# Rattus norvegicus Lsm4 U6 snRNA-associated Sm-like protein LSm4

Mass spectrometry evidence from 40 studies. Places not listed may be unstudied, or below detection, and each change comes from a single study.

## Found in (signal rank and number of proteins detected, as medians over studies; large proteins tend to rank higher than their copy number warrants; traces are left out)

- INS-1E cells [no. 1500 of 10000 (1 study)]
- cultured neuronal cells [no. 1400 of 6300 (1 study)]
- thymus [no. 1100 of 3800 (1 study)]
- lung [no. 1600 of 7600 (2 studies, 940 to 2300)]
- oligodendrocyte precursor cells [no. 1100 of 3400 (1 study)]
- PC12 cells [no. 1300 of 3700 (2 studies, 1000 to 1600)]
- cardiomyocytes [no. 1400 of 4000 (1 study)]
- heart primordium [no. 2000 of 7200 (1 study)]
- bone marrow mesenchymal stromal cells [no. 2200 of 7300 (1 study)]
- medial prefrontal cortex [no. 1800 of 4500 (1 study)]
- testis [no. 1900 of 4400 (2 studies, 1800 to 2000)]
- primitive heart tube [no. 2500 of 7100 (1 study)]
- INS-1 cells [no. 2100 of 5000 (1 study)]
- astrocytes [no. 1800 of 3700 (1 study)]
- liver [no. 2000 of 4100 (1 study)]
- submandibular gland [no. 2200 of 4700 (1 study)]
- heart [no. 2200 of 4600 (3 studies, 2100 to 4400)]
- hippocampus [no. 2800 of 6400 (4 studies, 2200 to 3700)]
- kidney [no. 2800 of 6500 (2 studies, 2600 to 3000)]
- frontal cortex [no. 2600 of 5800 (2 studies, 1500 to 3800)]
- cortical neurons [no. 2400 of 4700 (1 study)]
- right atrium [no. 2800 of 5700 (1 study)]
- nucleus accumbens [no. 3000 of 5900 (2 studies, 2300 to 3700)]
- right ventricle [no. 2800 of 5300 (1 study)]
- atrial cardiomyocytes [no. 2600 of 4400 (1 study)]
- left ventricle [no. 2900 of 5400 (1 study)]
- left atrium [no. 3100 of 5600 (1 study)]
- medial amygdala [no. 2800 of 4500 (1 study)]
- trigeminal ganglion [no. 2900 of 4800 (1 study)]
- kidney tubules [no. 3300 of 5900 (1 study)]
- spinal cord [no. 3500 of 6700 (2 studies, 2200 to 4800)]
- NR8383 cells [no. 3500 of 6000 (1 study)]
- glomerulus [no. 3700 of 6200 (1 study)]
- neurointermediate lobe of pituitary [no. 4100 of 7000 (1 study)]

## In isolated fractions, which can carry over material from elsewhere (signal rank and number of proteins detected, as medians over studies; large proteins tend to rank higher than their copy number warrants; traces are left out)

- INS-1E cells, cytoplasm [no. 870 of 6800 (1 study)]
- INS-1E cells, nucleus [no. 1200 of 9300 (1 study)]
- liver, microsomes [no. 1400 of 5400 (1 study)]
- INS-1E cells, membranes [no. 2200 of 9300 (1 study)]

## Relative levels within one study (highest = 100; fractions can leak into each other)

- fractions of INS-1E cells: cytoplasm 100, nucleus 67, whole 35, membranes 21

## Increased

- membrane-enriched fraction of rat L6 myoblast cell line differentiated into myotubes | 7-day myotubes vs undifferentiated myoblasts | 1.3× (n=3)
- rat RCS chondrosarcoma cells | Torin1 vs untreated, Tex264 knockout | 1.5× (n=4)

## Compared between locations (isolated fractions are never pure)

- Rattus norvegicus INS-1E cells | cytoplasm vs total lysate | 1.8× higher (n=3)
- Rattus norvegicus INS-1E cells | membrane fraction vs total lysate | 2× lower (n=3)
- Rattus norvegicus INS-1E cells | nucleus vs total lysate | 1.8× higher (n=3)
- Rattus norvegicus | testis vs kidney | 2× higher (n=4)